**PACSIN3 Protein kinase C and casein kinase substrate in neurons 3 in Chlorocebus sabaeus [A0A0D9R066]**

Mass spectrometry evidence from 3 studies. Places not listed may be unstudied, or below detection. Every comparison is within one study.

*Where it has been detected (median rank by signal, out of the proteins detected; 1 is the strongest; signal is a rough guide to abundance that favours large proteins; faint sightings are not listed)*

COS-7 cells [rank 3000 of 7900 (1 study)]
Vero E6 cells (Chlorocebus sabaeus with Severe acute respiratory syndrome coronavirus 2) [rank 3100 of 5300 (2 studies, 2000 to 4200)]
Vero E6 cells [rank 4200 of 6100 (1 study)]